DDX27, RNA helicase, Gallus gallus [A0A8V0YNF9]

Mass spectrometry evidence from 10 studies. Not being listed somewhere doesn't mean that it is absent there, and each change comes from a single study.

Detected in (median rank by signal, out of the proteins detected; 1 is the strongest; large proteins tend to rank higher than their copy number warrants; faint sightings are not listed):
• bursa of Fabricius (Gallus gallus with Reticuloendotheliosis virus) — #720 of 5600 (1 study)
• chondrogenic micromass culture — #1200 of 5900 (1 study)
• DT40 cells — #1100 of 5100 (2 studies)
• midbrain — #1400 of 5800 (1 study)
• liver — #3000 of 5300 (1 study)
• brain — #4300 of 6300 (1 study)

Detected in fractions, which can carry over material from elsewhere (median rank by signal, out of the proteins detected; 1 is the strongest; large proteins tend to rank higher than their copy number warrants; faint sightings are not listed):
• DT40 cells, chromatin — #180 of 4200 (1 study)
• cultured cells, chromosome scaffold — #51 of 200 (2 studies, 27 to 75)

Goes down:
• day 15 vs day 1 of chondrogenic culture [chondrogenic micromass cultures from chicken embryonic limb bud chondroprogenitor cells]: 2.2x (n=3)
• day 6 vs day 1 of chondrogenic culture [chondrogenic micromass cultures from chicken embryonic limb bud chondroprogenitor cells]: 3.2x (n=3)

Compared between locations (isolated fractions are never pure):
• migrasomes (collagen) vs cell body [Gallus gallus embryo cells]: 2.4x lower (n=3)
• migrasomes (trypsin) vs cell body [Gallus gallus embryo cells]: 2x lower (n=2)